SCAF4, SR-related CTD associated factor 4, Chlorocebus sabaeus

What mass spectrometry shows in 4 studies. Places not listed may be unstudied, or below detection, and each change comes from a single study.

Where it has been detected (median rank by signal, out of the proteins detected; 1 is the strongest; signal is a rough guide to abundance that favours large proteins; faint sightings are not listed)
* COS-7 cells [rank 1300 of 7900 (1 study)]
* Vero E6 cells [rank 1700 of 5100 (2 studies, 960 to 2400)]
* Vero E6 cells (Chlorocebus sabaeus with Severe acute respiratory syndrome coronavirus 2) [rank 2100 of 4400 (3 studies, 850 to 2100)]